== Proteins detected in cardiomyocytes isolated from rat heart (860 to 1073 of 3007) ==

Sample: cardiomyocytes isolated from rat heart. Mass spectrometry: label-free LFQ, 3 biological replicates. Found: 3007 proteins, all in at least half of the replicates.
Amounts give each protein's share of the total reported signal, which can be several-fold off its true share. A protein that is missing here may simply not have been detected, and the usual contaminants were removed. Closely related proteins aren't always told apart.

  Rpl26 – Large ribosomal subunit protein uL24 [P12749] | 150 ppm
  Hnrnpd – Heterogeneous nuclear ribonucleoprotein D0 [Q9JJ54] | 150 ppm
  Nenf – Neudesin [Q6IUR5] | 150 ppm
  Klhdc4 – Kelch domain containing 4 [D3ZU48] | 150 ppm
  Lrrfip1 – Leucine-rich repeat flightless-interacting protein 1 [Q66HF9] | 150 ppm
  Bola2 – BolA-like protein 2 [D4A9P7] | 150 ppm
  Ptrh2 [Q5XI86] | 150 ppm
  Skp1 – S-phase kinase-associated protein 1 [Q6PEC4] | 150 ppm
  Pgm3 – Phosphoacetylglucosamine mutase [B2RYN0] | 150 ppm
  Eif4g2 [F1LN59] | 150 ppm
  Gss – Glutathione synthetase [P46413] | 150 ppm
  Rcn2 – Reticulocalbin-2 [Q62703] | 150 ppm
  Tm9sf3 – Transmembrane 9 superfamily member [D3ZUD8] | 150 ppm
  Stam – Signal transducing adaptor molecule [B5DF55] | 150 ppm
  Ndufa6 – NADH dehydrogenase [ubiquinone] 1 alpha subcomplex subunit 6 [D4A3V2] | 150 ppm
  Blvrb [B5DF65] | 150 ppm
  Tbca – Tubulin-specific chaperone A [Q6PEC1] | 150 ppm
  Fam120a – Family with sequence similarity 120 member A [D4AB03] | 150 ppm
  Cops3 – COP9 signalosome complex subunit 3 [Q68FW9] | 150 ppm
  Actr2 – Actin-related protein 2 [Q5M7U6] | 150 ppm
  Ppp1r14b – Protein phosphatase 1 regulatory subunit 14B [Q8K3F3] | 150 ppm
  Reep5 – Receptor expression-enhancing protein 5 [B2RZ37] | 150 ppm
  Acot9 – Acyl-CoA thioesterase 9 [Q5U2X8] | 150 ppm
  Scarb2 – Lysosome membrane protein 2 [P27615] | 150 ppm
  Kpna3 – Importin subunit alpha [Q56R18] | 150 ppm
  Bcam – Basal cell adhesion molecule [Q9ESS6] | 150 ppm
  Fubp1 – Far upstream element-binding protein 1 [Q32PX7] | 150 ppm
  Ubap2l [E9PTR4] | 150 ppm
  Serpinb6 [Q6P9U0] | 150 ppm
  Niban2 – Protein Niban 2 [B4F7E8] | 150 ppm
  Ssb – Lupus La protein homolog [P38656] | 150 ppm
  Tom1l2 – Target of myb1 like 2 membrane trafficking protein [A0A0G2K9L2] | 150 ppm
  Hsdl2 – Hydroxysteroid dehydrogenase-like protein 2 [Q4V8F9] | 150 ppm
  Dync1i2 – Cytoplasmic dynein 1 intermediate chain 2 [Q62871] | 150 ppm
  Prps2 – Ribose-phosphate pyrophosphokinase 2 [P09330] | 140 ppm
  Lpp – Lipoma-preferred partner homolog [Q5XI07] | 140 ppm
  Eif4h – Eukaryotic translation initiation factor 4H [Q5XI72] | 140 ppm
  Huwe1 – HECT, UBA and WWE domain containing E3 ubiquitin protein ligase 1 [A0A0G2JVW5] | 140 ppm
  Iah1 – Isoamyl acetate-hydrolyzing esterase 1 homolog [Q711G3] | 140 ppm
  Npc2 – NPC intracellular cholesterol transporter 2 [F7FJQ3] | 140 ppm
  Thop1 – Thimet oligopeptidase [P24155] | 140 ppm
  Tmx4 – Thioredoxin-related transmembrane protein 4 [G3V912] | 140 ppm
  Gmfb – Glia maturation factor beta [Q63228] | 140 ppm
  Fis1 – Mitochondrial fission 1 protein [P84817] | 140 ppm
  Blvra – Biliverdin reductase A [P46844] | 140 ppm
  Cox7a2 – Cytochrome c oxidase subunit 7A2, mitochondrial [P35171] | 140 ppm
  Cnn2 – Calponin [D3ZRX9] | 140 ppm
  Lgmn – Legumain [Q9R0J8] | 140 ppm
  Rpl21 – Large ribosomal subunit protein eL21 [P20280] | 140 ppm
  Hgs – Hepatocyte growth factor-regulated tyrosine kinase substrate [Q9JJ50] | 140 ppm
  Hbb – Hemoglobin subunit beta-1 [P02091] | 140 ppm
  Nomo1 – Nodal modulator 1 [D3ZSA9] | 140 ppm
  Tnni3 – Troponin I, cardiac muscle [P23693] | 140 ppm
  Grn – Progranulin [P23785] | 140 ppm
  Rpl38 – Large ribosomal subunit protein eL38 [P63174] | 140 ppm
  Psat1 – Phosphoserine aminotransferase [A0A0G2K931] | 140 ppm
  Septin9 – Septin 9 [F1LN75] | 140 ppm
  Emc1 – ER membrane protein complex subunit 1 [D4A994] | 140 ppm
  Cops2 – COP9 signalosome complex subunit 2 [P61203] | 140 ppm
  Man2a1 – Alpha-mannosidase 2 [P28494] | 140 ppm
  Dync1li2 – Cytoplasmic dynein 1 light intermediate chain 2 [Q62698] | 140 ppm
  Scpep1 – Retinoid-inducible serine carboxypeptidase [Q920A6] | 140 ppm
  Rpl28 – Large ribosomal subunit protein eL28 [P17702] | 140 ppm
  Ndufb5 – NADH dehydrogenase [ubiquinone] 1 beta subcomplex subunit 5, mitochondrial [D4A565] | 140 ppm
  Atp5mk – ATP synthase F(0) complex subunit k, mitochondrial [Q9JJW3] | 140 ppm
  Cd81 – CD81 antigen [Q62745] | 140 ppm
  Rab1b – Ras-related protein Rab-1B [P10536] | 140 ppm
  Sh3bgrl – SH3 domain-binding glutamic acid-rich-like protein [B5DFD8] | 140 ppm
  Casq1 – Calsequestrin-1 [P19633] | 140 ppm
  Sec23b – Protein transport protein SEC23 [D3ZCT7] | 140 ppm
  Nrdc – Nardilysin [P47245] | 140 ppm
  Pgam2 – Phosphoglycerate mutase 2 [P16290] | 140 ppm
  Pin1 – Peptidyl-prolyl cis-trans isomerase [B0BNL2] | 140 ppm
  Tubb3 – Tubulin beta-3 chain [Q4QRB4] | 140 ppm
  Ube2m [D3ZNQ6] | 140 ppm
  Gsta4 – Glutathione S-transferase alpha-4 [P14942] | 140 ppm
  Cnn1 – Calponin-1 [Q08290] | 130 ppm
  Snx2 – Sorting nexin-2 [B2RYP4] | 130 ppm
  Ssr1 – Translocon-associated protein subunit alpha [Q7TPJ0] | 130 ppm
  Nqo1 – NAD(P)H dehydrogenase [quinone] 1 [P05982] | 130 ppm
  Ctnnb1 – Catenin beta-1 [Q9WU82] | 130 ppm
  Rock2 – Rho-associated protein kinase 2 [Q62868] | 130 ppm
  Lasp1 – LIM and SH3 domain protein 1 [Q99MZ8] | 130 ppm
  Sec61a1 – Protein transport protein Sec61 subunit alpha isoform 1 [P61621] | 130 ppm
  Sae1 – SUMO-activating enzyme subunit 1 [Q6AXQ0] | 130 ppm
  Mpst – 3-mercaptopyruvate sulfurtransferase [P97532] | 130 ppm
  Tmpo – Lamina-associated polypeptide 2, isoform beta [Q62733] | 130 ppm
  Efhd2 – EF-hand domain-containing protein D2 [Q4FZY0] | 130 ppm
  Rdx – Radixin [E9PT65] | 130 ppm
  Dpp7 – Dipeptidyl peptidase 2 [Q9EPB1] | 130 ppm
  Cpd – Carboxypeptidase D [Q9JHW1] | 130 ppm
  Apeh – Acylamino-acid-releasing enzyme [P13676] | 130 ppm
  Cuta – Protein CutA [Q6MGD0] | 130 ppm
  Tmed10 – Transmembrane emp24 domain-containing protein 10 [Q63584] | 130 ppm
  Pgrmc1 – Membrane-associated progesterone receptor component 1 [P70580] | 130 ppm
  Tmem43 – Transmembrane protein 43 [Q5XIP9] | 130 ppm
  Arpc3 – Actin-related protein 2/3 complex subunit 3 [B2GV73] | 130 ppm
  Mrc2 – C-type mannose receptor 2 [Q4TU93] | 130 ppm
  Col6a1 – Collagen alpha-1(VI) chain [D3ZUL3] | 130 ppm
  Fth1 – Ferritin heavy chain [P19132] | 130 ppm
  Lmna – Prelamin-A/C [P48679] | 130 ppm
  Nsf – Vesicle-fusing ATPase [Q9QUL6] | 130 ppm
  Pitpna – Phosphatidylinositol transfer protein alpha isoform [P16446] | 130 ppm
  Slirp – SRA stem-loop-interacting RNA-binding protein, mitochondrial [D4A4W6] | 130 ppm
  Mapre2 – Microtubule-associated protein RP/EB family member 2 [Q3B8Q0] | 130 ppm
  Psma3 – Proteasome subunit alpha type-3 [P18422] | 130 ppm
  Epb41l2 – Erythrocyte membrane protein band 4.1-like 2 [D3ZM69] | 130 ppm
  Rps29 – Small ribosomal subunit protein uS14 [P62275] | 130 ppm
  Vapb – Vesicle-associated membrane protein-associated protein B [Q9Z269] | 130 ppm
  Maoa – Amine oxidase [flavin-containing] A [P21396] | 130 ppm
  Cisd2 – CDGSH iron sulfur domain 2 [D4AAE9] | 130 ppm
  Esyt2 – Extended synaptotagmin-2 [D3ZJ32] | 130 ppm
  Dnaja2 – DnaJ homolog subfamily A member 2 [O35824] | 130 ppm
  Sec24d – SEC24 homolog D, COPII coat complex component [G3V9S9] | 120 ppm
  Adk – Adenosine kinase [Q64640] | 120 ppm
  G6pc [Q5FVM2] | 120 ppm
  Edc4 – Enhancer of mRNA-decapping protein 4 [Q3ZAV8] | 120 ppm
  Aldh3a2 – Aldehyde dehydrogenase family 3 member A2 [P30839] | 120 ppm
  Rpl30 – Large ribosomal subunit protein eL30 [P62890] | 120 ppm
  Upf1 – Regulator of nonsense transcripts 1 [A0A0U1RS25] | 120 ppm
  Sugt1 – Protein SGT1 homolog [B0BN85] | 120 ppm
  Eif3i – Eukaryotic translation initiation factor 3 subunit I [B0BNA7] | 120 ppm
  Ndufs7 [Q5RJN0] | 120 ppm
  Sec22b – Vesicle-trafficking protein SEC22b [Q4KM74] | 120 ppm
  Arl6ip5 – PRA1 family protein 3 [Q9ES40] | 120 ppm
  Eps15l1 – Epidermal growth factor receptor substrate 15-like 1 [D3ZJR1] | 120 ppm
  Tuba1c – Tubulin alpha-1C chain [Q6AYZ1] | 120 ppm
  Dnajb11 – DnaJ homolog subfamily B member 11 [Q6TUG0] | 120 ppm
  Psmb4 – Proteasome subunit beta type-4 [P34067] | 120 ppm
  Flot2 – Flotillin-2 [Q9Z2S9] | 120 ppm
  Myh3 – Myosin-3 [P12847] | 120 ppm
  Pfdn6 – Prefoldin subunit 6 [Q6MGC4] | 120 ppm
  Ppp6r3 – Protein phosphatase 6, regulatory subunit 3 [D3ZBT9] | 120 ppm
  Pdap1 – 28 kDa heat- and acid-stable phosphoprotein [Q62785] | 120 ppm
  Ube2k – Ubiquitin-conjugating enzyme E2K [D3ZXS8] | 120 ppm
  Hnrnpm – Heterogeneous nuclear ribonucleoprotein M [Q62826] | 120 ppm
  Hint2 – Histidine triad nucleotide binding protein 2 [D4AB01] | 120 ppm
  Naa15 – N(alpha)-acetyltransferase 15, NatA auxiliary subunit [D3ZD89] | 120 ppm
  Ttll12 – Tubulin tyrosine ligase like 12 [D4A1Q9] | 120 ppm
  Pln – Phospholamban [P61016] | 120 ppm
  Mat2a – S-adenosylmethionine synthase isoform type-2 [P18298] | 120 ppm
  Twf2 – Twinfilin actin-binding protein 2 [B0BMY7] | 120 ppm
  Grsf1 – G-rich sequence factor 1 [A0A0G2JTY6] | 120 ppm
  Acp1 – Low molecular weight phosphotyrosine protein phosphatase [P41498] | 120 ppm
  S100a10 – Protein S100-A10 [P05943] | 120 ppm
  Rpl22 – Large ribosomal subunit protein eL22 [P47198] | 120 ppm
  Lrrc40 – Leucine rich repeat containing 40 [G3V7I7] | 120 ppm
  Pmm2 – Phosphomannomutase [B5DF46] | 120 ppm
  Gbf1 – Golgi brefeldin A resistant guanine nucleotide exchange factor 1 [F1M8X9] | 120 ppm
  Eif3h – Eukaryotic translation initiation factor 3 subunit H [Q6P9U8] | 120 ppm
  Hebp1 – Heme-binding protein 1 [B4F7C7] | 120 ppm
  Vasp – Vasodilator-stimulated phosphoprotein [F7EWC1] | 120 ppm
  Ndufb4 – NADH dehydrogenase [ubiquinone] 1 beta subcomplex subunit 4 [F1LPG5] | 120 ppm
  Hibadh – 3-hydroxyisobutyrate dehydrogenase, mitochondrial [P29266] | 120 ppm
  Cltb – Clathrin light chain B [P08082] | 120 ppm
  Rps24 – Small ribosomal subunit protein eS24 [P62850] | 120 ppm
  Gls – glutaminase [A0A0G2KAN7] | 120 ppm
  Gsdmd – Gasdermin D [A0A096MJ11] | 120 ppm
  Get3 – ATPase Get3 [G3V9T7] | 120 ppm
  Cdv3 – Protein CDV3 homolog [Q5XIM5] | 120 ppm
  Arpc4 [B2RZ72] | 120 ppm
  Commd9 – COMM domain containing 9 [Q3MIE7] | 120 ppm
  Ndufb8 – NADH dehydrogenase [ubiquinone] 1 beta subcomplex subunit 8, mitochondrial [B2RYS8] | 120 ppm
  Zmpste24 – CAAX prenyl protease [D4A5K6] | 120 ppm
  Psmb3 – Proteasome subunit beta type-3 [P40112] | 110 ppm
  Sh3glb1 – Endophilin-B1 [Q6AYE2] | 110 ppm
  Cyp20a1 – Cytochrome P450 20A1 [Q6P7D4] | 110 ppm
  Atxn2l – Atxn2l protein [B3DMA1] | 110 ppm
  Eif3d – Eukaryotic translation initiation factor 3 subunit D [Q6AYK8] | 110 ppm
  Snx3 – Sorting nexin-3 [Q5U211] | 110 ppm
  Cavin4 – Caveolae-associated protein 4 [B1PRL5] | 110 ppm
  Tjp1 – Tight junction protein ZO-1 [A0A0G2K2P5] | 110 ppm
  Grtp1 [Q6TXE7] | 110 ppm
  Glod4 – Glyoxalase domain-containing protein 4 [Q5I0D1] | 110 ppm
  Dcps – m7GpppX diphosphatase [Q8K4F7] | 110 ppm
  Gda – Guanine deaminase [Q9WTT6] | 110 ppm
  Hdgf – Hepatoma-derived growth factor [Q8VHK7] | 110 ppm
  Pcna – Proliferating cell nuclear antigen [P04961] | 110 ppm
  Prpf19 – Pre-mRNA-processing factor 19 [Q9JMJ4] | 110 ppm
  Srsf2 – Serine/arginine-rich splicing factor 2 [Q6PDU1] | 110 ppm
  Serpinc1 – Antithrombin-III [Q5M7T5] | 110 ppm
  Septin8 – Septin-8 [B0BNF1] | 110 ppm
  A0A0G2K8Q8 | 110 ppm
  Hk2 – Hexokinase-2 [P27881] | 110 ppm
  Sec63 – Translocation protein SEC63 homolog [D4A2Z6] | 110 ppm
  Sh3bgrl3 – SH3 domain-binding glutamic acid-rich-like protein 3 [B2RZ27] | 110 ppm
  Pdgfrb – Platelet-derived growth factor receptor beta [Q05030] | 110 ppm
  Fus – Fus RNA binding protein [Q5PQK2] | 110 ppm
  Hspa1b/Hspa1a – Heat shock 70 kDa protein 1B [P0DMW1] | 110 ppm
  Ddx6 – Probable ATP-dependent RNA helicase DDX6 [D3ZD73] | 110 ppm
  Ubqln1 – Ubiquilin-1 [Q9JJP9] | 110 ppm
  Ctsa [Q6AYS3] | 110 ppm
  Utrn – Utrophin [G3V7L1] | 110 ppm
  Slc16a1 – Monocarboxylate transporter 1 [P53987] | 110 ppm
  Enpp1 – Ectonucleotide pyrophosphatase/phosphodiesterase family member 1 [Q924C3] | 110 ppm
  Hdhd2 – Haloacid dehalogenase-like hydrolase domain-containing protein 2 [Q6AYR6] | 110 ppm
  Nckap1 – Nck-associated protein 1 [P55161] | 110 ppm
  Camk2d – Calcium/calmodulin-dependent protein kinase type II subunit delta [P15791] | 110 ppm
  Impa1 – Inositol monophosphatase 1 [P97697] | 110 ppm
  Eloc – Elongin-C [P83941] | 110 ppm
  Chordc1 – Cysteine and histidine-rich domain-containing protein 1 [D4A4T9] | 110 ppm
  Srsf1 – Serine/arginine-rich splicing factor 1 [D4A9L2] | 110 ppm
  Atp6v1g1 – V-type proton ATPase subunit G [B2GUV5] | 110 ppm
  Mrps27 – Small ribosomal subunit protein mS27 [D4A3E8] | 110 ppm
  Coro1c – Coronin [G3V624] | 110 ppm
  Mylk3 – Myosin light chain kinase 3 [E9PT87] | 110 ppm
  Gpx7 – Glutathione peroxidase [D3ZQI1] | 110 ppm
  Ctsl – Procathepsin L [P07154] | 110 ppm
  Api5 – Apoptosis inhibitor 5 [B1WC49] | 110 ppm
  Akr1b8 [G3V786] | 110 ppm
  Ppp1cb – Serine/threonine-protein phosphatase PP1-beta catalytic subunit [P62142] | 110 ppm
  Vnn1 – Pantetheinase [Q4KLZ0] | 110 ppm
  Fkbp10 – peptidylprolyl isomerase [Q5U2V1] | 110 ppm
  Pcca – Propionyl-CoA carboxylase alpha chain, mitochondrial [P14882] | 110 ppm